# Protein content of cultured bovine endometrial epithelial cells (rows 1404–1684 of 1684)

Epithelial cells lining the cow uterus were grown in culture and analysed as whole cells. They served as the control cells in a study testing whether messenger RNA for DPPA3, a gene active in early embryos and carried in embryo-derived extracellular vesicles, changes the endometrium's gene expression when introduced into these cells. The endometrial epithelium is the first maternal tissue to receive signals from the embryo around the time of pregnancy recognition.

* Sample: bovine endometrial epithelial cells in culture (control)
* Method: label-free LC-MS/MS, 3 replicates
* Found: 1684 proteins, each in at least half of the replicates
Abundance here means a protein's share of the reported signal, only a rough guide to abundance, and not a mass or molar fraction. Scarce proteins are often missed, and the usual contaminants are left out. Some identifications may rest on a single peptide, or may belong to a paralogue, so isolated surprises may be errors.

| Rank | Gene name | Protein | Abundance (ppm) | Found in |
| --- | --- | --- | --- | --- |
| 1404 | HP1BP3 | Heterochromatin protein 1-binding protein 3 | 17 | 3/3 |
| 1405 | PDCD6 | PDCD6 protein | 17 | 3/3 |
| 1406 | ATP2A2 | Calcium-transporting ATPase | 17 | 3/3 |
| 1407 | ABHD11 | Protein ABHD11 | 17 | 3/3 |
| 1408 | SF3A3 | Splicing factor 3a subunit 3 | 17 | 3/3 |
| 1409 | HMOX1 | Heme oxygenase 1 | 17 | 3/3 |
| 1410 | UFD1 | Ubiquitin recognition factor in ER associated degradation 1 | 16 | 3/3 |
| 1411 | NSFL1C | NSFL1 cofactor p47 | 16 | 3/3 |
| 1412 | UBA3 | NEDD8-activating enzyme E1 catalytic subunit | 16 | 3/3 |
| 1413 | USP9X | Ubiquitinyl hydrolase 1 | 16 | 3/3 |
| 1414 | TXNDC17 | Thioredoxin domain-containing protein 17 | 16 | 3/3 |
| 1415 | HSD17B12 | LOC789567 protein | 16 | 3/3 |
| 1416 | CTBP1 | C-terminal binding protein 1 | 16 | 3/3 |
| 1417 | TIMM9 | Mitochondrial import inner membrane translocase subunit Tim9 | 16 | 3/3 |
| 1418 | CISD2 | CDGSH iron-sulfur domain-containing protein 2 | 16 | 3/3 |
| 1419 | A0A3Q1MED5 | t-SNARE coiled-coil homology domain-containing protein | 16 | 3/3 |
| 1420 | MTARC2 | Mitochondrial amidoxime reducing component 2 | 16 | 3/3 |
| 1421 | GMPPA | GDP-mannose pyrophosphorylase A | 16 | 3/3 |
| 1422 | RBM14 | RNA-binding protein 14 | 16 | 3/3 |
| 1423 | HDAC1 | Histone deacetylase 1 | 16 | 3/3 |
| 1424 | COPS3 | COP9 signalosome complex subunit 3 | 15 | 3/3 |
| 1425 | OTUD6B | Ubiquitinyl hydrolase 1 | 15 | 3/3 |
| 1426 | CENPV | CENP-V/GFA domain-containing protein | 15 | 3/3 |
| 1427 | DERA | 2-deoxy-D-ribose 5-phosphate aldolase | 15 | 3/3 |
| 1428 | SON | SON DNA and RNA binding protein | 15 | 3/3 |
| 1429 | REEP5 | Receptor expression-enhancing protein | 15 | 3/3 |
| 1430 | PKM | Pyruvate kinase | 15 | 3/3 |
| 1431 | ACLY | ATP-citrate synthase | 15 | 3/3 |
| 1432 | NDRG2 | Protein NDRG2 | 15 | 3/3 |
| 1433 | SUN2 | Sad1 and UNC84 domain containing 2 | 15 | 2/3 |
| 1434 | PRKAA1 | Acetyl-CoA carboxylase kinase | 15 | 3/3 |
| 1435 | HERC2 | HECT-type E3 ubiquitin transferase | 15 | 3/3 |
| 1436 | TCIRG1 | V-type proton ATPase subunit a | 15 | 3/3 |
| 1437 | PARD6B | Par-6 family cell polarity regulator beta | 15 | 3/3 |
| 1438 | PICALM | Phosphatidylinositol binding clathrin assembly protein | 15 | 3/3 |
| 1439 | HNRNPR | HNRNPR protein | 15 | 3/3 |
| 1440 | MAN1B1 | alpha-1,2-Mannosidase | 15 | 3/3 |
| 1441 | FAM114A1 | Protein FAM114A2 | 15 | 2/3 |
| 1442 | WDR44 | WD repeat-containing protein 44 | 14 | 3/3 |
| 1443 | PRKAR1A | cAMP-dependent protein kinase type I-alpha regulatory subunit | 14 | 3/3 |
| 1444 | NOP58 | NOP58 ribonucleoprotein | 14 | 3/3 |
| 1445 | CIRBP | Cold-inducible RNA-binding protein | 14 | 3/3 |
| 1446 | PTPN11 | Tyrosine-protein phosphatase non-receptor type | 14 | 3/3 |
| 1447 | CRAT | Carnitine O-acetyltransferase | 14 | 3/3 |
| 1448 | ALDH3B1 | Aldehyde dehydrogenase family 3 member B1 | 14 | 3/3 |
| 1449 | SRSF12 | Serine and arginine rich splicing factor 12 | 14 | 2/3 |
| 1450 | TOMM22 | Mitochondrial import receptor subunit TOM22 homolog | 14 | 3/3 |
| 1451 | SH3BGRL | Adapter SH3BGRL | 14 | 3/3 |
| 1452 | UQCR10 | Cytochrome b-c1 complex subunit 9 | 14 | 3/3 |
| 1453 | CD47 | Integrin-associated protein | 14 | 3/3 |
| 1454 | SLC35A4 | Solute carrier family 35 member A4 | 14 | 3/3 |
| 1455 | MAPRE3 | Microtubule associated protein RP/EB family member 3 | 14 | 3/3 |
| 1456 | HNRNPH2 | Heterogeneous nuclear ribonucleoprotein H2 | 14 | 3/3 |
| 1457 | COPS4 | COP9 signalosome complex subunit 4 | 14 | 3/3 |
| 1458 | BOLA2B | Uncharacterized protein | 14 | 2/3 |
| 1459 | NDUFC2 | NADH dehydrogenase [ubiquinone] 1 subunit C2 | 14 | 3/3 |
| 1460 | NDUFA7 | NADH dehydrogenase [ubiquinone] 1 alpha subcomplex subunit 7 | 14 | 3/3 |
| 1461 | NDUFA6 | NADH dehydrogenase [ubiquinone] 1 alpha subcomplex subunit 6 | 14 | 3/3 |
| 1462 | TBC1D4 | TBC1 domain family member 4 | 14 | 3/3 |
| 1463 | CHMP2A | Charged multivesicular body protein 2A | 14 | 3/3 |
| 1464 | GOLIM4 | Golgi integral membrane protein 4 | 13 | 3/3 |
| 1465 | COPS7A | COP9 complex subunit 7a | 13 | 3/3 |
| 1466 | PSMA7 | Proteasome subunit alpha type-7 | 13 | 3/3 |
| 1467 | COL6A2 | Collagen type VI alpha 2 chain | 13 | 3/3 |
| 1468 | DRG1 | Developmentally-regulated GTP-binding protein 1 | 13 | 3/3 |
| 1469 | SYPL1 | Synaptophysin like 1 | 13 | 3/3 |
| 1470 | WDR5 | WD repeat-containing protein 5 | 13 | 3/3 |
| 1471 | YIPF5 | Protein YIPF5 | 13 | 3/3 |
| 1472 | TAF15 | TATA-box binding protein associated factor 15 | 13 | 3/3 |
| 1473 | ACADSB | Short/branched chain specific acyl-CoA dehydrogenase, mitochondrial | 13 | 3/3 |
| 1474 | TJP2 | Tight junction protein 2 | 13 | 2/3 |
| 1475 | SEPTIN8 | Septin | 13 | 2/3 |
| 1476 | SEC24A | Protein transport protein Sec24A | 13 | 3/3 |
| 1477 | RBPMS | RNA binding protein, mRNA processing factor | 13 | 3/3 |
| 1478 | RAP1B | Ras-related protein Rap-1b | 13 | 3/3 |
| 1479 | GET3 | ATPase GET3 | 13 | 3/3 |
| 1480 | VPS36 | Vacuolar protein-sorting-associated protein 36 | 13 | 3/3 |
| 1481 | EIF6 | Eukaryotic translation initiation factor 6 | 13 | 2/3 |
| 1482 | GLS | Glutaminase | 13 | 3/3 |
| 1483 | HSD17B8 | Hydroxysteroid 17-beta dehydrogenase 8 | 13 | 2/3 |
| 1484 | MIF | Macrophage migration inhibitory factor | 12 | 3/3 |
| 1485 | MPDU1 | Mannose-P-dolichol utilization defect 1 protein | 12 | 3/3 |
| 1486 | EDF1 | Endothelial differentiation-related factor 1 | 12 | 3/3 |
| 1487 | SRRT | Serrate RNA effector molecule homolog | 12 | 3/3 |
| 1488 | SEPHS1 | Selenide, water dikinase | 12 | 3/3 |
| 1489 | PCCB | Propionyl-CoA carboxylase beta chain, mitochondrial | 12 | 3/3 |
| 1490 | CXADR | Coxsackievirus and adenovirus receptor homolog | 12 | 3/3 |
| 1491 | APEH | Acylamino-acid-releasing enzyme | 12 | 2/3 |
| 1492 | RDH11 | Retinol dehydrogenase 11 | 12 | 3/3 |
| 1493 | USP8 | Ubiquitin specific peptidase 8 | 12 | 3/3 |
| 1494 | ACSF2 | Medium-chain acyl-CoA ligase ACSF2, mitochondrial | 12 | 3/3 |
| 1495 | VKORC1 | Vitamin K epoxide reductase complex subunit 1 | 12 | 3/3 |
| 1496 | RAB1B | Ras-related protein Rab-1B | 11 | 3/3 |
| 1497 | LRRFIP1 | LRR binding FLII interacting protein 1 | 11 | 3/3 |
| 1498 | CNOT11 | CCR4-NOT transcription complex subunit 11 | 11 | 2/3 |
| 1499 | ERLIN2 | Erlin-2 | 11 | 3/3 |
| 1500 | RBM12 | RNA binding motif protein 12 | 11 | 3/3 |
| 1501 | CLDN1 | Claudin-1 | 11 | 3/3 |
| 1502 | SRRM2 | Serine/arginine repetitive matrix 2 | 11 | 3/3 |
| 1503 | ERO1A | ERO1-like protein alpha | 11 | 3/3 |
| 1504 | ELOVL5 | Very long chain fatty acid elongase 5 | 11 | 3/3 |
| 1505 | PPP4C | Serine/threonine-protein phosphatase | 11 | 2/3 |
| 1506 | GALE | UDP-glucose 4-epimerase | 11 | 3/3 |
| 1507 | TOR1AIP2 | TOR1AIP2 protein | 11 | 3/3 |
| 1508 | NDUFS5 | NADH dehydrogenase [ubiquinone] iron-sulfur protein 5 | 11 | 3/3 |
| 1509 | UROD | Uroporphyrinogen decarboxylase | 11 | 3/3 |
| 1510 | IMPDH2 | Inosine-5'-monophosphate dehydrogenase 2 | 11 | 3/3 |
| 1511 | PSMD8 | 26S proteasome non-ATPase regulatory subunit 8 | 11 | 2/3 |
| 1512 | LOC532875 | AAA domain-containing protein | 11 | 3/3 |
| 1513 | COPS8 | COP9 signalosome complex subunit 8 | 11 | 3/3 |
| 1514 | AHSA1 | AHA1, activator of heat shock 90kDa protein ATPase homolog 1 (Yeast) | 11 | 3/3 |
| 1515 | ALDH16A1 | Aldehyde dehydrogenase family 16 member A1 | 11 | 3/3 |
| 1516 | MBNL1 | Muscleblind like splicing regulator 1 | 10 | 3/3 |
| 1517 | SNX1 | Sorting nexin-1 | 10 | 3/3 |
| 1518 | HCCS | Holocytochrome c-type synthase | 10 | 3/3 |
| 1519 | TRIM25 | Tripartite motif containing 25 | 10 | 3/3 |
| 1520 | DCTN3 | Dynactin subunit 3 | 10 | 3/3 |
| 1521 | DPP7 | DPP7 protein | 10 | 2/3 |
| 1522 | TST | Sulfurtransferase | 10 | 3/3 |
| 1523 | CYRIB | CYFIP-related Rac1 interactor B | 10 | 3/3 |
| 1524 | SRP9 | Signal recognition particle 9 kDa protein | 10 | 2/3 |
| 1525 | ROCK2 | Rho-associated protein kinase 2 | 10 | 3/3 |
| 1526 | SMU1 | WD40 repeat-containing protein SMU1 | 10 | 3/3 |
| 1527 | MAP1S | Microtubule-associated protein 1S | 10 | 3/3 |
| 1528 | KYAT3 | Kynurenine--oxoglutarate transaminase 3 | 10 | 3/3 |
| 1529 | PPP6R3 | Protein phosphatase 6 regulatory subunit 3 | 10 | 2/3 |
| 1530 | PTP4A2 | PTP4A2 protein | 10 | 2/3 |
| 1531 | GALNT2 | Polypeptide N-acetylgalactosaminyltransferase | 10 | 3/3 |
| 1532 | GTF2I | General transcription factor II-I | 9.9 | 3/3 |
| 1533 | FLOT1 | Flotillin-1 | 9.9 | 3/3 |
| 1534 | CNIH4 | Protein cornichon homolog 4 | 9.8 | 3/3 |
| 1535 | DRAP1 | Dr1-associated corepressor | 9.8 | 3/3 |
| 1536 | MGST1 | Glutathione transferase | 9.6 | 3/3 |
| 1537 | ETNK2 | Ethanolamine kinase 2 | 9.5 | 3/3 |
| 1538 | TM9SF4 | Transmembrane 9 superfamily member | 9.5 | 3/3 |
| 1539 | PRORSD1 | PrdX deacylase domain-containing protein 1 | 9.4 | 3/3 |
| 1540 | U2AF1 | Splicing factor U2AF 35 kDa subunit | 9.4 | 3/3 |
| 1541 | PQBP1 | Polyglutamine-binding protein 1 | 9.4 | 3/3 |
| 1542 | PPM1F | Protein phosphatase, Mg2+/Mn2+ dependent 1F | 9.3 | 3/3 |
| 1543 | GLRX5 | GLRX5 protein | 9.3 | 3/3 |
| 1544 | CPOX | Coproporphyrinogen oxidase | 9.3 | 3/3 |
| 1545 | HCFC1 | Host cell factor C1 | 9.3 | 3/3 |
| 1546 | MYEF2 | MYEF2 protein | 9.2 | 3/3 |
| 1547 | EIF3J | Eukaryotic translation initiation factor 3 subunit J | 9.2 | 2/3 |
| 1548 | C10H15orf48 | Chromosome 10 C15orf48 homolog | 9.2 | 3/3 |
| 1549 | TWF2 | TWF2 protein | 9.1 | 3/3 |
| 1550 | ADSS2 | Adenylosuccinate synthetase isozyme 2 | 9.1 | 3/3 |
| 1551 | LAMTOR5 | Ragulator complex protein LAMTOR5 | 9.1 | 3/3 |
| 1552 | WDR36 | WD repeat domain 36 | 9.1 | 3/3 |
| 1553 | VPS4B | Vacuolar protein sorting-associated protein 4B | 9.1 | 3/3 |
| 1554 | MRPS23 | Small ribosomal subunit protein mS23 | 9 | 3/3 |
| 1555 | UTRN | Utrophin | 9 | 3/3 |
| 1556 | MYCBP | c-Myc-binding protein | 8.9 | 3/3 |
| 1557 | NUP62 | Nucleoporin 62 | 8.9 | 3/3 |
| 1558 | NAA15 | N-alpha-acetyltransferase 15, NatA auxiliary subunit | 8.9 | 2/3 |
| 1559 | EIF4G3 | Eukaryotic translation initiation factor 4 gamma 3 | 8.9 | 3/3 |
| 1560 | AIP | Peptidylprolyl isomerase | 8.8 | 3/3 |
| 1561 | NUP93 | Nuclear pore complex protein Nup93 | 8.7 | 3/3 |
| 1562 | MAP3K20 | Mitogen-activated protein kinase kinase kinase 20 | 8.7 | 3/3 |
| 1563 | EML2 | EMAP like 2 | 8.6 | 3/3 |
| 1564 | CKMT1 | Creatine kinase U-type, mitochondrial | 8.6 | 3/3 |
| 1565 | CSK | Tyrosine-protein kinase CSK | 8.6 | 3/3 |
| 1566 | CD46 | Membrane cofactor protein | 8.6 | 3/3 |
| 1567 | ATP13A3 | ATPase 13A3 | 8.6 | 3/3 |
| 1568 | CD151 | CD151 antigen | 8.6 | 3/3 |
| 1569 | PHF5A | PHD finger protein 5A | 8.5 | 3/3 |
| 1570 | MESD | LRP chaperone MESD | 8.5 | 3/3 |
| 1571 | LOC520023 | Uncharacterized protein | 8.5 | 3/3 |
| 1572 | DDX42 | RNA helicase | 8.5 | 3/3 |
| 1573 | CDK5RAP3 | CDK5 regulatory subunit associated protein 3 | 8.5 | 3/3 |
| 1574 | NASP | Nuclear autoantigenic sperm protein | 8.5 | 3/3 |
| 1575 | WDR87 | WD repeat domain 87 | 8.5 | 3/3 |
| 1576 | H1-4 | H1.4 linker histone, cluster member | 8.4 | 3/3 |
| 1577 | PDIA5 | Protein disulfide-isomerase A5 | 8.4 | 3/3 |
| 1578 | ND5 | NADH-ubiquinone oxidoreductase chain 5 | 8.4 | 3/3 |
| 1579 | WBP2 | WW domain binding protein 2 | 8.3 | 3/3 |
| 1580 | ATP6V1C1 | V-type proton ATPase subunit C 1 | 8.3 | 3/3 |
| 1581 | FDPS | FDPS protein | 8.2 | 3/3 |
| 1582 | ABCF1 | ATP binding cassette subfamily F member 1 | 8 | 3/3 |
| 1583 | DKC1 | DKC1 protein | 8 | 3/3 |
| 1584 | IKBIP | Inhibitor of nuclear factor kappa-B kinase-interacting protein | 7.9 | 3/3 |
| 1585 | ARHGAP21 | Rho GTPase activating protein 21 | 7.9 | 3/3 |
| 1586 | ACOT2 | ACOT2 protein | 7.9 | 3/3 |
| 1587 | NDUFB5 | NADH dehydrogenase [ubiquinone] 1 beta subcomplex subunit 5, mitochondrial | 7.9 | 2/3 |
| 1588 | PDXDC1 | Pyridoxal-dependent decarboxylase domain-containing protein 1 | 7.7 | 3/3 |
| 1589 | SELENOH | Selenoprotein H | 7.6 | 3/3 |
| 1590 | PFN2 | Profilin-2 | 7.5 | 3/3 |
| 1591 | NCLN | Nicalin | 7.5 | 3/3 |
| 1592 | CHMP5 | Chromatin modifying protein 5 | 7.5 | 3/3 |
| 1593 | STX12 | STX12 protein | 7.5 | 3/3 |
| 1594 | AKAP12 | A-kinase anchoring protein 12 | 7.5 | 2/3 |
| 1595 | ABHD6 | Monoacylglycerol lipase ABHD6 | 7.5 | 3/3 |
| 1596 | PPAT | Amidophosphoribosyltransferase | 7.5 | 2/3 |
| 1597 | ECPAS | Ecm29 proteasome adaptor and scaffold | 7.4 | 3/3 |
| 1598 | PIP4K2A | Phosphatidylinositol-5-phosphate 4-kinase type 2 alpha | 7.4 | 3/3 |
| 1599 | LAMC1 | Laminin subunit gamma 1 | 7.4 | 3/3 |
| 1600 | NDUFS2 | NADH dehydrogenase [ubiquinone] iron-sulfur protein 2, mitochondrial | 7.3 | 3/3 |
| 1601 | MAT2A | S-adenosylmethionine synthase | 7.3 | 3/3 |
| 1602 | LGALS2 | Galectin | 7.3 | 2/3 |
| 1603 | COMT | Catechol O-methyltransferase | 7.3 | 3/3 |
| 1604 | PGP | Glycerol-3-phosphate phosphatase | 7.2 | 3/3 |
| 1605 | LLGL1 | Lethal(2) giant larvae protein homolog 1 | 7.2 | 3/3 |
| 1606 | NEDD4 | E3 ubiquitin-protein ligase | 7.2 | 3/3 |
| 1607 | SLC30A1 | Solute carrier family 30 member 1 | 7.1 | 3/3 |
| 1608 | PELP1 | Proline, glutamate and leucine rich protein 1 | 7.1 | 3/3 |
| 1609 | PLIN3 | Perilipin | 7.1 | 3/3 |
| 1610 | FILIP1L | Filamin A interacting protein 1 like | 7.1 | 3/3 |
| 1611 | ITGA6 | Integrin subunit alpha 6 | 7 | 3/3 |
| 1612 | CTSK | Cathepsin K | 7 | 3/3 |
| 1613 | VTA1 | Vacuolar protein sorting-associated protein VTA1 homolog | 7 | 3/3 |
| 1614 | MTCH1 | MTCH1 protein | 6.9 | 3/3 |
| 1615 | TAX1BP3 | Tax1-binding protein 3 | 6.8 | 3/3 |
| 1616 | FAHD2B | Oxaloacetate tautomerase FAHD2B, mitochondrial | 6.8 | 3/3 |
| 1617 | SMAD9 | Mothers against decapentaplegic homolog | 6.7 | 3/3 |
| 1618 | HSBP1 | Heat shock factor-binding protein 1 | 6.7 | 3/3 |
| 1619 | BoLA | MHC class I antigen | 6.7 | 2/3 |
| 1620 | SRRM1 | Serine and arginine repetitive matrix 1 | 6.7 | 3/3 |
| 1621 | SKIV2L | Ski2 like RNA helicase | 6.6 | 3/3 |
| 1622 | LANCL1 | Glutathione S-transferase LANCL1 | 6.6 | 3/3 |
| 1623 | ALDOC | Fructose-bisphosphate aldolase | 6.6 | 3/3 |
| 1624 | MAOA | Monoamine oxidase A | 6.5 | 2/3 |
| 1625 | SNX9 | Sorting nexin | 6.5 | 3/3 |
| 1626 | PSMG2 | Proteasome assembly chaperone 2 | 6.5 | 3/3 |
| 1627 | WDR77 | Methylosome protein WDR77 | 6.4 | 3/3 |
| 1628 | QTRT1 | Queuine tRNA-ribosyltransferase catalytic subunit 1 | 6.3 | 3/3 |
| 1629 | MCM4 | DNA replication licensing factor MCM4 | 6.2 | 3/3 |
| 1630 | TFRC | Transferrin receptor protein 1 | 6.1 | 3/3 |
| 1631 | GPX1 | Glutathione peroxidase 1 | 6.1 | 2/3 |
| 1632 | RANGAP1 | Ran GTPase activating protein 1 | 5.8 | 2/3 |
| 1633 | C25H16ORF13 | Uncharacterized protein | 5.6 | 3/3 |
| 1634 | WWC2 | WW and C2 domain containing 2 | 5.6 | 3/3 |
| 1635 | PTTG1IP | PTTG1 interacting protein | 5.5 | 3/3 |
| 1636 | SNRPA | U1 small nuclear ribonucleoprotein A | 5.5 | 3/3 |
| 1637 | UBFD1 | UBFD1 protein | 5.5 | 3/3 |
| 1638 | HINT2 | Histidine triad nucleotide-binding protein 2, mitochondrial | 5.5 | 3/3 |
| 1639 | GOLGA5 | Golgin subfamily A member 5 | 5.5 | 2/3 |
| 1640 | ITSN1 | Intersectin 1 | 5.5 | 3/3 |
| 1641 | MMS19 | MMS19 nucleotide excision repair protein | 5.4 | 3/3 |
| 1642 | ZNF326 | DBIRD complex subunit ZNF326 | 5.3 | 3/3 |
| 1643 | CNPY4 | Protein canopy homolog 4 | 5.3 | 3/3 |
| 1644 | GMFB | Glia maturation factor | 5.2 | 3/3 |
| 1645 | CBS | Cystathionine beta-synthase | 5.2 | 3/3 |
| 1646 | PAPSS2 | 3'-phosphoadenosine-5'-phosphosulfate synthase | 5.2 | 3/3 |
| 1647 | APPL2 | Adaptor protein, phosphotyrosine interacting with PH domain and leucine zipper 2 | 5.2 | 3/3 |
| 1648 | ARL8B | ADP-ribosylation factor-like protein 8B | 5.1 | 3/3 |
| 1649 | GFM1 | Elongation factor G, mitochondrial | 5.1 | 3/3 |
| 1650 | RAB21 | Ras-related protein Rab-21 | 5.1 | 3/3 |
| 1651 | SMN2 | Survival of motor neuron 2, centromeric | 5.1 | 3/3 |
| 1652 | MRPS7 | 28S ribosomal protein S7, mitochondrial | 5.1 | 2/3 |
| 1653 | DERL1 | Derlin-1 | 5 | 2/3 |
| 1654 | KPNA2 | Importin subunit alpha | 4.8 | 3/3 |
| 1655 | MX1 | Interferon-induced GTP-binding protein Mx1 | 4.7 | 3/3 |
| 1656 | PML | PML nuclear body scaffold | 4.7 | 3/3 |
| 1657 | DHX15 | RNA helicase | 4.6 | 3/3 |
| 1658 | PRMT3 | PRMT3 protein | 4.5 | 3/3 |
| 1659 | EPS15L1 | Epidermal growth factor receptor pathway substrate 15 like 1 | 4.4 | 2/3 |
| 1660 | LIN7C | Protein lin-7 homolog C | 4.3 | 2/3 |
| 1661 | HSPH1 | Heat shock protein 105 kDa | 4.3 | 3/3 |
| 1662 | RBM25 | RNA binding motif protein 25 | 4.2 | 2/3 |
| 1663 | NOP2 | NOP2 nucleolar protein | 4.1 | 2/3 |
| 1664 | Cd276 | CD276 antigen | 4 | 3/3 |
| 1665 | LRRC47 | LRRC47 protein | 4 | 3/3 |
| 1666 | EIF3M | Eukaryotic translation initiation factor 3 subunit M | 4 | 3/3 |
| 1667 | SRSF11 | Serine and arginine rich splicing factor 11 | 3.9 | 3/3 |
| 1668 | STON1 | Stonin-1 | 3.8 | 2/3 |
| 1669 | GATM | Glycine amidinotransferase, mitochondrial | 3.8 | 3/3 |
| 1670 | CAMK2B | Calcium/calmodulin-dependent protein kinase | 3.7 | 3/3 |
| 1671 | SNW1 | SNW domain-containing protein 1 | 3.7 | 3/3 |
| 1672 | MAP2K3 | Mitogen-activated protein kinase kinase 3 | 3.7 | 3/3 |
| 1673 | MCM7 | DNA replication licensing factor MCM7 | 3.7 | 3/3 |
| 1674 | OXSR1 | Non-specific serine/threonine protein kinase | 3.6 | 2/3 |
| 1675 | RPA1 | Replication protein A subunit | 3.5 | 2/3 |
| 1676 | MCCC2 | Methylcrotonoyl-CoA carboxylase 2 | 3.4 | 2/3 |
| 1677 | UBE2M | NEDD8-conjugating enzyme Ubc12 | 3.2 | 2/3 |
| 1678 | UBLCP1 | Ubiquitin-like domain-containing CTD phosphatase 1 | 3.2 | 2/3 |
| 1679 | G3N0N8 | Uncharacterized protein | 3.1 | 2/3 |
| 1680 | CA4 | Carbonate dehydratase IV | 2.6 | 3/3 |
| 1681 | MTX2 | Metaxin 2 | 2.5 | 2/3 |
| 1682 | NANS | N-acetylneuraminate synthase | 2.5 | 3/3 |
| 1683 | C11HXORF26 | C11HXORF26 protein | 2.4 | 3/3 |
| 1684 | ITGB3 | Integrin beta | 1.6 | 2/3 |